**BV898_03721, Uncharacterized protein, Hypsibius exemplaris [A0A1W0X3Z1]**

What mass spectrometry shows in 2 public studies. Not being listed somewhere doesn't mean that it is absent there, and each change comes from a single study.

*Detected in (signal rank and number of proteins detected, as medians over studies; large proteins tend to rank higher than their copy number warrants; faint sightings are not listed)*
- whole body | rank 910 of 2000 (1 study)
- whole organism | rank 1100 of 2700 (1 study)

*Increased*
- 500 Gy gamma irradiation with 18 h recovery vs untreated, in whole adult Hypsibius exemplaris tardigrades: 2× (n=3)